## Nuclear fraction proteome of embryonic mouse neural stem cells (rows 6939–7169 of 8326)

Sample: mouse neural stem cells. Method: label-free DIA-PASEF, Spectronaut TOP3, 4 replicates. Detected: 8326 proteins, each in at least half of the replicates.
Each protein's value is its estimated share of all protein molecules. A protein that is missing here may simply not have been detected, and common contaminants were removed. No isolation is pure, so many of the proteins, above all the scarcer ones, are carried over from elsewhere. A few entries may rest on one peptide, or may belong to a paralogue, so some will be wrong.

* Rpe Ribulose-phosphate 3-epimerase; 7.5 ppm
* Fmo1 Flavin-containing monooxygenase 1; 7.5 ppm, found in 3 of 4, usual location: endoplasmic reticulum
* Arhgef10l Rho guanine nucleotide exchange factor 10-like protein; 7.5 ppm, usual location: cytoplasm
* S100a14 Protein S100-A14; 7.5 ppm, usual location: cytoplasm
* Fzd7 Frizzled-7; 7.5 ppm, found in 2 of 4, usual location: cell membrane and endosome membrane
* Mon1b Vacuolar fusion protein MON1 homolog B; 7.5 ppm
* Q8K039 Uncharacterized protein KIAA1143 homolog; 7.5 ppm, found in 3 of 4
* Cnot4 CCR4-NOT transcription complex subunit 4; 7.5 ppm, usual location: cytoplasm and nucleus
* Gpn2 GPN-loop GTPase 2; 7.5 ppm
* Hid1 Protein HID1; 7.5 ppm, found in 3 of 4, usual location: cytoplasm and Golgi
* Dennd5a DENN domain-containing protein 5A; 7.5 ppm, usual location: Golgi
* Evi5 Ecotropic viral integration site 5 protein; 7.5 ppm, found in 3 of 4, usual location: nucleus and cytoplasm
* Runx1t1 Protein CBFA2T1; 7.5 ppm, usual location: nucleus
* Pank3 Pantothenate kinase 3; 7.4 ppm, usual location: cytoplasm
* Cep68 Centrosomal protein of 68 kDa; 7.4 ppm, usual location: cytoplasm and cytoskeleton
* Fer Tyrosine-protein kinase Fer; 7.4 ppm, usual location: cytoplasm and cytoskeleton
* Cep89 Centrosomal protein of 89 kDa; 7.4 ppm, found in 3 of 4, usual location: cytoplasm and cytosol
* Svop Synaptic vesicle 2-related protein; 7.4 ppm, found in 3 of 4, usual location: cytoplasmic vesicle and secretory vesicle
* Irf7 Interferon regulatory factor 7; 7.4 ppm, found in 2 of 4, usual location: nucleus and cytoplasm
* Serpinb6 Serpin B6; 7.4 ppm, found in 3 of 4, usual location: cytoplasm
* Crcp DNA-directed RNA polymerase III subunit RPC9; 7.4 ppm, usual location: nucleus and cell membrane
* Elk4 ETS domain-containing protein Elk-4; 7.4 ppm, usual location: nucleus
* Scarf1 Scavenger receptor class F member 1; 7.4 ppm, found in 3 of 4, usual location: membrane
* Cgnl1 Cingulin-like protein 1; 7.4 ppm, usual location: cell junction and tight junction
* Trafd1 TRAF-type zinc finger domain-containing protein 1; 7.4 ppm, found in 3 of 4
* Znhit6 Box C/D snoRNA protein 1; 7.4 ppm
* Arhgap28 Rho GTPase-activating protein 28; 7.4 ppm, found in 3 of 4
* Caskin1 Caskin-1; 7.4 ppm, usual location: cytoplasm
* Ensa Alpha-endosulfine; 7.4 ppm, found in 3 of 4, usual location: cytoplasm
* Wdr44 WD repeat-containing protein 44; 7.4 ppm, found in 3 of 4, usual location: cytoplasm and cytosol
* Lrp5 Low-density lipoprotein receptor-related protein 5; 7.4 ppm, usual location: membrane and endoplasmic reticulum
* Sh3d19 SH3 domain-containing protein 19; 7.4 ppm, usual location: cytoplasm
* Apc2 Adenomatous polyposis coli protein 2; 7.4 ppm, usual location: cytoplasm and cytoskeleton
* Etaa1 Ewing's tumor-associated antigen 1 homolog; 7.4 ppm, usual location: nucleus
* Polg2 DNA polymerase subunit gamma-2; 7.4 ppm, usual location: mitochondrion
* Traip E3 ubiquitin-protein ligase TRAIP; 7.4 ppm, usual location: nucleus and nucleoplasm
* Acvr2b Activin receptor type-2B; 7.4 ppm, found in 3 of 4, usual location: cell membrane
* Plekho2 Pleckstrin homology domain-containing family O member 2; 7.4 ppm, found in 3 of 4
* Smpd3 Sphingomyelin phosphodiesterase 3; 7.4 ppm, usual location: Golgi and cell membrane
* Klhl1 Kelch-like protein 1; 7.4 ppm, usual location: cytoplasm and cytoskeleton
* Mrpl42 Large ribosomal subunit protein mL42; 7.3 ppm, found in 3 of 4, usual location: mitochondrion
* Hsd17b11 Estradiol 17-beta-dehydrogenase 11; 7.3 ppm, usual location: endoplasmic reticulum and lipid droplet
* Casp6 Caspase-6; 7.3 ppm, usual location: cytoplasm and nucleus
* Gmpr GMP reductase 1; 7.3 ppm, found in 3 of 4
* Calcrl Calcitonin gene-related peptide type 1 receptor; 7.3 ppm, found in 3 of 4, usual location: cell membrane
* Arhgap19 Rho GTPase-activating protein 19; 7.3 ppm
* Lrrc58 Leucine-rich repeat-containing protein 58; 7.3 ppm
* Map3k1 Mitogen-activated protein kinase kinase kinase 1; 7.3 ppm
* Ppp2r2d Serine/threonine-protein phosphatase 2A 55 kDa regulatory subunit B delta isoform; 7.3 ppm, usual location: cytoplasm
* Map2k3 Dual specificity mitogen-activated protein kinase kinase 3; 7.3 ppm
* Gucy1b1 Guanylate cyclase soluble subunit beta-1; 7.3 ppm, found in 3 of 4, usual location: cytoplasm
* Nudt19 Acyl-coenzyme A diphosphatase NUDT19; 7.3 ppm, found in 3 of 4, usual location: peroxisome
* Lactb2 Endoribonuclease LACTB2; 7.3 ppm, usual location: mitochondrion
* Large1 Xylosyl- and glucuronyltransferase LARGE1; 7.3 ppm, found in 3 of 4, usual location: Golgi
* Wdr81 WD repeat-containing protein 81; 7.3 ppm, found in 3 of 4, usual location: early endosome membrane and late endosome membrane
* Ncdn Neurochondrin; 7.3 ppm, usual location: cytoplasm and cytosol
* Nacc2 Nucleus accumbens-associated protein 2; 7.3 ppm, usual location: nucleus
* Fkbpl FK506-binding protein-like; 7.3 ppm, found in 3 of 4
* Rnf169 E3 ubiquitin-protein ligase RNF169; 7.3 ppm, usual location: chromosome and nucleus
* Dnaaf5 Dynein axonemal assembly factor 5; 7.3 ppm, found in 3 of 4, usual location: cytoplasm and cytoplasmic granule
* Clcn5 H(+)/Cl(-) exchange transporter 5; 7.3 ppm, found in 3 of 4, usual location: Golgi and endosome membrane
* Chic2 Cysteine-rich hydrophobic domain-containing protein 2; 7.3 ppm, usual location: membrane and Golgi
* Sra1 Steroid receptor RNA activator 1; 7.3 ppm, found in 3 of 4, usual location: nucleus and cytoplasm
* Tti1 TELO2-interacting protein 1 homolog; 7.3 ppm, usual location: cytoplasm
* Ctu2 Cytoplasmic tRNA 2-thiolation protein 2; 7.3 ppm, usual location: cytoplasm
* Znf276 Zinc finger protein 276; 7.3 ppm, usual location: nucleus and chromosome
* Tbc1d20 TBC1 domain family member 20; 7.3 ppm, found in 3 of 4, usual location: membrane
* Hdx Highly divergent homeobox; 7.3 ppm, usual location: nucleus
* Alkbh3 Alpha-ketoglutarate-dependent dioxygenase alkB homolog 3; 7.3 ppm, found in 3 of 4, usual location: nucleus and cytoplasm
* Pyroxd1 Pyridine nucleotide-disulfide oxidoreductase domain-containing protein 1; 7.2 ppm, found in 2 of 4, usual location: nucleus and cytoplasm
* Znrf1 E3 ubiquitin-protein ligase ZNRF1; 7.2 ppm, found in 3 of 4, usual location: endosome and lysosome
* Fam118a Protein FAM118A; 7.2 ppm, found in 3 of 4, usual location: membrane
* Cbx6 Chromobox protein homolog 6; 7.2 ppm, usual location: nucleus and chromosome
* Polg DNA polymerase subunit gamma-1; 7.2 ppm, usual location: mitochondrion
* Aebp1 Adipocyte enhancer-binding protein 1; 7.2 ppm, usual location: secreted and cytoplasm
* Ube2e2 Ubiquitin-conjugating enzyme E2 E2; 7.2 ppm, found in 3 of 4
* Pten Phosphatidylinositol 3,4,5-trisphosphate 3-phosphatase and dual-specificity protein phosphatase PTEN; 7.2 ppm, usual location: cytoplasm and nucleus
* Det1 DET1 homolog; 7.2 ppm, usual location: nucleus
* Napb Beta-soluble NSF attachment protein; 7.2 ppm, found in 3 of 4, usual location: membrane
* Riok2 Serine/threonine-protein kinase RIO2; 7.2 ppm, usual location: cytoplasm
* Nnt NAD(P) transhydrogenase, mitochondrial; 7.2 ppm, found in 3 of 4, usual location: mitochondrion
* Man2a1 Alpha-mannosidase 2; 7.2 ppm, usual location: Golgi
* Bola2 BolA-like protein 2; 7.2 ppm, found in 2 of 4, usual location: cytoplasm and nucleus
* Mdga1 MAM domain-containing glycosylphosphatidylinositol anchor protein 1; 7.2 ppm, usual location: cell membrane
* Mex3d RNA-binding protein MEX3D; 7.2 ppm, usual location: cytoplasm and nucleus
* Scarb1 Scavenger receptor class B member 1; 7.2 ppm, found in 2 of 4, usual location: cell membrane and membrane
* Igfbp2 Insulin-like growth factor-binding protein 2; 7.2 ppm, found in 3 of 4, usual location: secreted
* Nek4 Serine/threonine-protein kinase Nek4; 7.2 ppm, usual location: cytoplasm and cell projection
* Sdhaf2 Succinate dehydrogenase assembly factor 2, mitochondrial; 7.1 ppm, usual location: mitochondrion
* Tctn2 Tectonic-2; 7.1 ppm, usual location: membrane and cytoplasm
* Paqr3 Progestin and adipoQ receptor family member 3; 7.1 ppm, usual location: Golgi
* Zfyve1 Zinc finger FYVE domain-containing protein 1; 7.1 ppm, usual location: Golgi and endoplasmic reticulum
* Eogt EGF domain-specific O-linked N-acetylglucosamine transferase; 7.1 ppm, found in 3 of 4, usual location: endoplasmic reticulum
* Mtr Methionine synthase; 7.1 ppm, usual location: cytoplasm
* Aagab Alpha- and gamma-adaptin-binding protein p34; 7.1 ppm, usual location: cytoplasm and cytosol
* Zdhhc21 Palmitoyltransferase ZDHHC21; 7.1 ppm, usual location: Golgi and cell membrane
* Usp33 Ubiquitin carboxyl-terminal hydrolase 33; 7.1 ppm, found in 3 of 4, usual location: cytoplasm and perinuclear region
* Coa8 Cytochrome c oxidase assembly factor 8; 7.1 ppm, usual location: mitochondrion
* Tsr3 18S rRNA aminocarboxypropyltransferase; 7.1 ppm, usual location: cytoplasm
* Arl5a ADP-ribosylation factor-like protein 5A; 7.1 ppm, found in 3 of 4
* Cep44 Centrosomal protein of 44 kDa; 7.1 ppm, usual location: cytoplasm and cytoskeleton
* Gpx3 Glutathione peroxidase 3; 7.1 ppm, found in 3 of 4, usual location: secreted
* Myo10 Unconventional myosin-X; 7.1 ppm, usual location: cytoplasm and cytosol
* Gpr180 Integral membrane protein GPR180; 7.1 ppm, found in 2 of 4, usual location: membrane
* Scn5a Sodium channel protein type 5 subunit alpha; 7.1 ppm, found in 3 of 4, usual location: cell membrane and cytoplasm
* Armc5 Armadillo repeat-containing protein 5; 7.1 ppm, usual location: nucleus and chromosome
* Klhl2 Kelch-like protein 2; 7.1 ppm, usual location: cytoplasm and cytoskeleton
* Lig4 DNA ligase 4; 7.1 ppm, usual location: nucleus
* Lama1 Laminin subunit alpha-1; 7.1 ppm, usual location: secreted and extracellular space
* Nuak2 NUAK family SNF1-like kinase 2; 7.1 ppm, found in 3 of 4
* Wdr4 tRNA (guanine-N(7)-)-methyltransferase non-catalytic subunit WDR4; 7.1 ppm, usual location: nucleus and chromosome
* Hint3 Adenosine 5'-monophosphoramidase HINT3; 7.1 ppm, found in 2 of 4, usual location: cytoplasm and nucleus
* Armc6 Armadillo repeat-containing protein 6; 7.1 ppm
* Ccnf Cyclin-F; 7.1 ppm, found in 3 of 4, usual location: nucleus and cytoplasm
* Sez6l2 Seizure 6-like protein 2; 7 ppm, usual location: cell membrane and endoplasmic reticulum
* Plekhg5 Pleckstrin homology domain-containing family G member 5; 7 ppm, usual location: cytoplasm and perinuclear region
* Xk Endoplasmic reticulum membrane adapter protein XK; 7 ppm, found in 3 of 4, usual location: endoplasmic reticulum
* Tnk2 Activated CDC42 kinase 1; 7 ppm, usual location: cell membrane and nucleus
* Zbtb45 Zinc finger and BTB domain-containing protein 45; 7 ppm, usual location: nucleus
* Exoc6 Exocyst complex component 6; 7 ppm, usual location: cytoplasm and perinuclear region
* Col1a1 Collagen alpha-1(I) chain; 7 ppm, usual location: secreted and extracellular space
* Fastkd1 FAST kinase domain-containing protein 1, mitochondrial; 7 ppm, found in 3 of 4, usual location: mitochondrion
* Lin52 Protein lin-52 homolog; 7 ppm, found in 3 of 4
* Eif2s3y Eukaryotic translation initiation factor 2 subunit 3, Y-linked; 7 ppm
* B4galt4 Beta-1,4-galactosyltransferase 4; 7 ppm, usual location: Golgi and secreted
* Megf9 Multiple epidermal growth factor-like domains protein 9; 7 ppm, found in 3 of 4, usual location: membrane
* Btrc F-box/WD repeat-containing protein 1A; 7 ppm, usual location: cytoplasm and nucleus
* Ociad2 OCIA domain-containing protein 2; 7 ppm, found in 3 of 4, usual location: endosome and mitochondrion
* Icmt Protein-S-isoprenylcysteine O-methyltransferase; 7 ppm, found in 3 of 4, usual location: endoplasmic reticulum
* Ahsp Alpha-hemoglobin-stabilizing protein; 7 ppm, found in 3 of 4, usual location: cytoplasm
* Ssh2 Protein phosphatase Slingshot homolog 2; 7 ppm, usual location: cytoplasm and cytoskeleton
* Dtx2 Probable E3 ubiquitin-protein ligase DTX2; 7 ppm, usual location: cytoplasm and nucleus
* Aasdhppt L-aminoadipate-semialdehyde dehydrogenase-phosphopantetheinyl transferase; 7 ppm, found in 3 of 4, usual location: cytoplasm and cytosol
* Ntpcr Cancer-related nucleoside-triphosphatase homolog; 7 ppm
* Alms1 Centrosome-associated protein ALMS1; 7 ppm, usual location: cytoplasm and cytoskeleton
* Hdhd2 Haloacid dehalogenase-like hydrolase domain-containing protein 2; 7 ppm
* Fem1b Protein fem-1 homolog B; 7 ppm, usual location: cytoplasm and nucleus
* Cyhr1 Cysteine and histidine-rich protein 1; 7 ppm, found in 3 of 4
* Dll1 Delta-like protein 1; 6.9 ppm, found in 3 of 4, usual location: apical cell membrane and cell junction
* Gdap2 Ganglioside-induced differentiation-associated protein 2; 6.9 ppm
* Vash2 Tubulinyl-Tyr carboxypeptidase 2; 6.9 ppm, usual location: cytoplasm and secreted
* Cert1 Ceramide transfer protein; 6.9 ppm, found in 3 of 4, usual location: cytoplasm and Golgi
* Lztr1 Leucine-zipper-like transcriptional regulator 1; 6.9 ppm, found in 3 of 4, usual location: endomembrane system and recycling endosome
* Nat14 Probable N-acetyltransferase 14; 6.9 ppm, usual location: membrane
* Tcf7 Transcription factor 7; 6.9 ppm, usual location: nucleus
* Ggt7 Glutathione hydrolase 7; 6.9 ppm, found in 3 of 4, usual location: membrane
* Cpne2 Copine-2; 6.9 ppm, usual location: cytoplasm and nucleus
* Tpst2 Protein-tyrosine sulfotransferase 2; 6.9 ppm, usual location: Golgi
* Cd248 Endosialin; 6.9 ppm, found in 3 of 4, usual location: membrane
* Dner Delta and Notch-like epidermal growth factor-related receptor; 6.9 ppm, found in 3 of 4, usual location: cell membrane
* Cacnb3 Voltage-dependent L-type calcium channel subunit beta-3; 6.9 ppm, usual location: cytoplasm
* Rc3h2 Roquin-2; 6.9 ppm, usual location: cytoplasm and p-body
* Frem2 FRAS1-related extracellular matrix protein 2; 6.9 ppm, usual location: cell membrane
* Wdr62 WD repeat-containing protein 62; 6.9 ppm, usual location: nucleus and cytoplasm
* Arrb1 Beta-arrestin-1; 6.9 ppm, usual location: cytoplasm and nucleus
* Wnk3 Serine/threonine-protein kinase WNK3; 6.9 ppm, usual location: cytoplasm
* Arhgap18 Rho GTPase-activating protein 18; 6.9 ppm, usual location: cytoplasm
* Mob3b MOB kinase activator 3B; 6.9 ppm, found in 2 of 4
* Ccdc34 Coiled-coil domain-containing protein 34; 6.9 ppm, usual location: cell projection and cilium
* Zc3h10 Zinc finger CCCH domain-containing protein 10; 6.9 ppm, usual location: nucleus
* Colgalt2 Procollagen galactosyltransferase 2; 6.9 ppm, usual location: endoplasmic reticulum
* Czib CXXC motif containing zinc binding protein; 6.9 ppm
* Limd1 LIM domain-containing protein 1; 6.9 ppm, usual location: cytoplasm and nucleus
* Tspan13 Tetraspanin-13; 6.9 ppm, found in 3 of 4, usual location: membrane
* Lrrc42 Leucine-rich repeat-containing protein 42; 6.9 ppm, found in 3 of 4
* Fam83d Protein FAM83D; 6.9 ppm, found in 3 of 4, usual location: cytoplasm and cytoskeleton
* Gemin6 Gem-associated protein 6; 6.9 ppm, usual location: nucleus and nucleoplasm
* Ppp4r4 Serine/threonine-protein phosphatase 4 regulatory subunit 4; 6.9 ppm, usual location: cytoplasm
* Armh3 Armadillo-like helical domain-containing protein 3; 6.9 ppm, usual location: Golgi and cytoplasm
* Akr1d1 Aldo-keto reductase family 1 member D1; 6.8 ppm, found in 3 of 4, usual location: cytoplasm
* Nlrx1 NLR family member X1; 6.8 ppm, found in 3 of 4, usual location: mitochondrion
* Sppl2b Signal peptide peptidase-like 2B; 6.8 ppm, usual location: cell membrane and Golgi
* Fancm Fanconi anemia group M protein homolog; 6.8 ppm, usual location: nucleus
* Bloc1s6 Biogenesis of lysosome-related organelles complex 1 subunit 6; 6.8 ppm, found in 3 of 4, usual location: cytoplasm and membrane
* Mocs1 Molybdenum cofactor biosynthesis protein 1; 6.8 ppm
* Cct6b T-complex protein 1 subunit zeta-2; 6.8 ppm, usual location: cytoplasm
* Trpc4ap Short transient receptor potential channel 4-associated protein; 6.8 ppm, usual location: cytoplasm and perinuclear region
* Rab11fip5 Rab11 family-interacting protein 5; 6.8 ppm, usual location: cytoplasm and recycling endosome membrane
* Kcmf1 E3 ubiquitin-protein ligase KCMF1; 6.8 ppm, usual location: cytoplasm and late endosome
* Zfyve21 Zinc finger FYVE domain-containing protein 21; 6.8 ppm, found in 3 of 4, usual location: cell junction and focal adhesion
* Nudt12 NAD-capped RNA hydrolase NUDT12; 6.8 ppm, usual location: cytoplasm and peroxisome
* Rassf4 Ras association domain-containing protein 4; 6.8 ppm
* Pogk Pogo transposable element with KRAB domain; 6.8 ppm, usual location: nucleus
* Fut9 4-galactosyl-N-acetylglucosaminide 3-alpha-L-fucosyltransferase 9; 6.8 ppm, found in 3 of 4, usual location: Golgi
* Sipa1l2 Signal-induced proliferation-associated 1-like protein 2; 6.8 ppm
* Cmip C-Maf-inducing protein; 6.8 ppm, usual location: nucleus and cytoplasm
* R3hdm2 R3H domain-containing protein 2; 6.8 ppm, usual location: nucleus
* Mapk8 Mitogen-activated protein kinase 8; 6.8 ppm, usual location: cytoplasm and nucleus
* Naa38 N-alpha-acetyltransferase 38, NatC auxiliary subunit; 6.8 ppm, usual location: cytoplasm and nucleus
* Cables2 CDK5 and ABL1 enzyme substrate 2; 6.8 ppm
* Saal1 Protein SAAL1; 6.8 ppm, usual location: nucleus
* Q8C5K5 Uncharacterized protein CXorf38 homolog; 6.8 ppm, found in 3 of 4
* Zfhx2 Zinc finger homeobox protein 2; 6.8 ppm, usual location: nucleus
* Gtf2ird2 General transcription factor II-I repeat domain-containing protein 2; 6.8 ppm, usual location: nucleus
* Tax1bp3 Tax1-binding protein 3; 6.8 ppm, usual location: cytoplasm and nucleus
* Zfat Zinc finger protein ZFAT; 6.7 ppm, usual location: nucleus and cytoplasm
* Man2c1 Alpha-mannosidase 2C1; 6.7 ppm, found in 3 of 4, usual location: cytoplasm
* Mbtps1 Membrane-bound transcription factor site-1 protease; 6.7 ppm, found in 3 of 4, usual location: endoplasmic reticulum and Golgi
* Rbm38 RNA-binding protein 38; 6.7 ppm, usual location: cytoplasm and cytosol
* Cdc42se1 CDC42 small effector protein 1; 6.7 ppm, found in 2 of 4, usual location: cytoplasm and cytoskeleton
* Lipe Hormone-sensitive lipase; 6.7 ppm, usual location: cell membrane and membrane
* Mcee Methylmalonyl-CoA epimerase, mitochondrial; 6.7 ppm, found in 3 of 4, usual location: mitochondrion
* Uqcc4 Ubiquinol-cytochrome c reductase complex assembly factor 4; 6.7 ppm, found in 3 of 4, usual location: mitochondrion
* Ifi30 Gamma-interferon-inducible lysosomal thiol reductase; 6.7 ppm, found in 3 of 4, usual location: secreted and lysosome
* Jpt1 Jupiter microtubule associated homolog 1; 6.7 ppm, usual location: nucleus and cytoplasm
* Mvd Diphosphomevalonate decarboxylase; 6.7 ppm, usual location: cytoplasm
* Mettl1 tRNA (guanine-N(7)-)-methyltransferase; 6.7 ppm, usual location: nucleus
* Mpc1 Mitochondrial pyruvate carrier 1; 6.7 ppm, found in 3 of 4, usual location: mitochondrion
* Senp5 Sentrin-specific protease 5; 6.7 ppm, found in 3 of 4, usual location: nucleus and nucleolus
* Nckipsd NCK-interacting protein with SH3 domain; 6.7 ppm, found in 3 of 4, usual location: nucleus
* Bmper BMP-binding endothelial regulator protein; 6.7 ppm, found in 3 of 4, usual location: secreted
* Ephb1 Ephrin type-B receptor 1; 6.7 ppm, usual location: cell membrane and early endosome membrane
* Fzd9 Frizzled-9; 6.7 ppm, found in 3 of 4, usual location: cell membrane
* Ddx25 ATP-dependent RNA helicase DDX25; 6.7 ppm, usual location: cytoplasm and nucleus
* Fam131b Protein FAM131B; 6.7 ppm, found in 3 of 4
* Slc35e1 Solute carrier family 35 member E1; 6.7 ppm, usual location: membrane
* Q5EBG8 Uncharacterized protein C1orf50 homolog; 6.7 ppm, found in 3 of 4
* Usp46 Ubiquitin carboxyl-terminal hydrolase 46; 6.7 ppm, usual location: cytoplasm
* Surf1 Surfeit locus protein 1; 6.7 ppm, usual location: mitochondrion
* Ndst2 Bifunctional heparan sulfate N-deacetylase/N-sulfotransferase 2; 6.7 ppm, found in 3 of 4, usual location: Golgi
* Dpp9 Dipeptidyl peptidase 9; 6.6 ppm, usual location: cytoplasm and cytosol
* Ralgps2 Ras-specific guanine nucleotide-releasing factor RalGPS2; 6.6 ppm, usual location: cytoplasm and cell membrane
* Rev1 DNA repair protein REV1; 6.6 ppm, usual location: nucleus
* Peg3 Paternally-expressed gene 3 protein; 6.6 ppm, found in 3 of 4, usual location: nucleus and cytoplasm
* Sema6d Semaphorin-6D; 6.6 ppm, usual location: cell membrane
* Ppp1r3f Protein phosphatase 1 regulatory subunit 3F; 6.6 ppm, found in 3 of 4, usual location: membrane
* Unc119 Protein unc-119 homolog A; 6.6 ppm, usual location: cytoplasm and cytoskeleton
* Ripor1 Rho family-interacting cell polarization regulator 1; 6.6 ppm, usual location: cytoplasm and Golgi
* Spred1 Sprouty-related, EVH1 domain-containing protein 1; 6.6 ppm, usual location: cell membrane and membrane
* Faim Fas apoptotic inhibitory molecule 1; 6.6 ppm, usual location: cytoplasm
* Acsl1 Long-chain-fatty-acid--CoA ligase 1; 6.6 ppm, usual location: mitochondrion and peroxisome